PA 18:0_20:2

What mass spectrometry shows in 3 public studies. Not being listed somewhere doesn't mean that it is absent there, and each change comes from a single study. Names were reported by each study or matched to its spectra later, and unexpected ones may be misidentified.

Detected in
cerebrum (Mus musculus) | 2 studies
liver (Mus musculus) | 1 study
spinal cord (Mus musculus) | 1 study

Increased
liver of adult male mice | chronic 10% CCl4 vs olive oil control | 1.6-fold (n=6)

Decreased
cerebrum of adult CST fl/fl mice | sulfatide deficiency vs control | 2.9-fold (n=6)
spinal cord of adult CST fl/fl mice | sulfatide deficiency vs control | 1.9-fold (n=19)
spinal cord of adult CST fl/fl mice | sulfatide deficiency vs control, both Trem2 knockout | 1.6-fold (n=18)